== rpsM Small ribosomal subunit protein uS13 in Bacteroides thetaiotaomicron ==

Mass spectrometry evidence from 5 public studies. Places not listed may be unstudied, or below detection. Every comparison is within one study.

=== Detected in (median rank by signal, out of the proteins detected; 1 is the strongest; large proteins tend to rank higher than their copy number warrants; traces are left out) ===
cultured cells  rank 130 of 1900 (4 studies, 76 to 340)
cultured cells (Bacteroides thetaiotaomicron with Agathobacter rectalis)  rank 200 of 2000 (1 study)

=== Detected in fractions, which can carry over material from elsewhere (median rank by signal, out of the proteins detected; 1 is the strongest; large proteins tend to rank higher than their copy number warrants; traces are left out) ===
cultured cells, membranes  rank 86 of 3200 (1 study)

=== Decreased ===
egg-white protein vs glucose as sole carbon source [Bacteroides thetaiotaomicron VPI-5482 cultures in minimal medium]: 1.7-fold (n=3)
mucin vs glucose as sole carbon source [Bacteroides thetaiotaomicron VPI-5482 cultures in minimal medium]: 1.6-fold (n=3)
egg-white protein vs yeast protein as sole carbon source [Bacteroides thetaiotaomicron VPI-5482 cultures in minimal medium]: 1.7-fold (n=4)
rokA (glucokinase) deletion vs wild type [whole cells of Bacteroides thetaiotaomicron VPI-5482]: 1.6-fold (n=5)